# enolase (Tb927.10.2890) in Trypanosoma brucei

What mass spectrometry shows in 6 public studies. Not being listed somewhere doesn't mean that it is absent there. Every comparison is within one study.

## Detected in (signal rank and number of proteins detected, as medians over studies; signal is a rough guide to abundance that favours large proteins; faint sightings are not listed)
- bloodstream form	rank 8 of 3900 (1 study)
- cultured cells	rank 9 of 3600 (3 studies, 5 to 18)

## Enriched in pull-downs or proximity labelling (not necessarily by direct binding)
- PABP1-TurboID pull-down vs untagged wild-type control [streptavidin pull-downs of biotinylated proteins from Trypanosoma brucei bloodstream-form cells]: 4.5-fold (n=3)
- eYFP-MVP1 pull-down vs untagged parental control, Triton X-100 high salt [anti-GFP pull-downs from procyclic-form Trypanosoma brucei brucei cells]: 2.1-fold (n=3)
- eYFP-MVP1 pull-down vs untagged parental control, Triton X-100 low salt [anti-GFP pull-downs from procyclic-form Trypanosoma brucei brucei cells]: 2.7-fold (n=3)